Title: feaB Phenylacetaldehyde dehydrogenase in Escherichia coli [P80668]

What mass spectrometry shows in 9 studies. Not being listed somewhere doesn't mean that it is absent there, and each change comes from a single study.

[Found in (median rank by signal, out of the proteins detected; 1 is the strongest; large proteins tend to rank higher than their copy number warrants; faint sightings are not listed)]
cultured cells	#1500 of 2500 (6 studies, 1100 to 1800)
cultured cells (Escherichia coli with Escherichia phage hildybeyeler)	#1600 of 2400 (1 study)

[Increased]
engineered formatotrophic Escherichia coli K4 strains; evolved K4Me2 vs K4e parental strain: quantified only in K4Me2 (n=3)

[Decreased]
Escherichia coli K-12 MG1655 cultures; lon E240K suppressor vs rnpA49 parent, both at 30 C: 1.3× (n=2)
Escherichia coli K-12 MG1655 cultures; lon E240K suppressor vs rnpA49 parent, both at 40 C: 1.4× (n=2)
Escherichia coli BW25113 cells grown in Mueller Hinton broth, stationary phase; tolC ybjP double deletion vs wild type, stationary phase: 1.6× (n=3)